== Pseudomonas aeruginosa PA14_45430 (Putative short-chain dehydrogenase) [A0A0H2Z8H7] ==

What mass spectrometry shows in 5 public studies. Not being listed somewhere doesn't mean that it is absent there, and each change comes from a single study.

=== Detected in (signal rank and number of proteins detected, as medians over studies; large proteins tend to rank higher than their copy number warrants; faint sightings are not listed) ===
pellicle biofilm: no. 910 of 1800 (1 study)
cultured cells: no. 1400 of 2700 (4 studies, 1000 to 1600)

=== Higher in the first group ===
10 h vs 1 h of growth — Pseudomonas aeruginosa PA14 liquid cultures — 1.8x (n=4)

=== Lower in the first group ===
nutrient-replete growth vs 48 h nitrogen starvation — Pseudomonas aeruginosa UCBPP-PA14 cells in MOPS minimal medium — 7.1x (n=4)
3 h vs 1 h of growth — Pseudomonas aeruginosa PA14 liquid cultures — 2x (n=4)